# Polar metabolites and lipids in kidney of sham-operated C57BL/6 mice (reversed-phase LC-MS, negative mode)

Adult male C57BL/6 mice underwent a sham operation as controls for unilateral renal ischemia-reperfusion injury, received vehicle injections, and were killed ten days later. Kidney tissue was extracted with cold methanol and analysed by untargeted reversed-phase LC-MS in negative ion mode.

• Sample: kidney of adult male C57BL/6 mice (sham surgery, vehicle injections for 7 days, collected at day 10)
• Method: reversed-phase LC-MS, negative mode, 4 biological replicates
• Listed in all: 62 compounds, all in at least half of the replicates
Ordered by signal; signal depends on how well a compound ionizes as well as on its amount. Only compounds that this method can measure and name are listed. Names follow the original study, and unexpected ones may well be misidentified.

Hypoxanthine; Inosine; Xanthine; Glucuronic acid; Oxaloacetic acid; Malic acid; Dimethylglycine; trans-Cinnamic acid; 11-Dehydrocorticosterone; Stearic acid; 3-Hydroxybutyric acid; Arachidic acid; Citrulline; Threonic acid; Ribulose 5-phosphate; Arachidonic acid; 16-HETE; Arabitol; Thymidine; Citric acid; Xylose; N-Glycolylneuraminic acid; Dehydroepiandrosterone; cis-Aconitic acid; Docosahexaenoic acid; Adenine; dGMP; 2-Phosphoglyceric acid or 3-Phosphoglyceric acid; CMP-N-acetylneuraminic acid.
Retinol; Anserine; Cytidine; FAD; 6-Phosphogluconic acid; 4-Pyridoxic acid; Ketoleucine; Pseudouridine; 6-Phospho-2-dehydro-gluconic acid; Phenylethylamine; Fucose 1-phosphate; Glucose 1,6-bisphosphate; 15-Deoxy-delta-12,14-PGJ2; 6-Keto-prostaglandin F1alpha; Trehalose; 5-KETE; FMN; 12,13-DiHOME; N-Acetylphenylalanine; Deoxyguanosine; UDP-glucose: seen in 2 of 4; Chenodeoxycholic acid; ADP-ribose; Retinoic acid; UDP-N-acetylglucosamine; Adenosine; ADP: seen in 2 of 4; N-Acetyl-beta-alanine; 1-Hexadecanol.
14,15-DiHETrE; Deoxyinosine; TXB2; 13-Hydroperoxylinoleic acid.

Hypoxanthine, inosine and xanthine dominate, purine breakdown products that can also accumulate rapidly from ATP degradation between harvest and extraction. Krebs cycle intermediates such as malate and oxaloacetate, and fatty acids including stearic and arachidonic acid, are also prominent.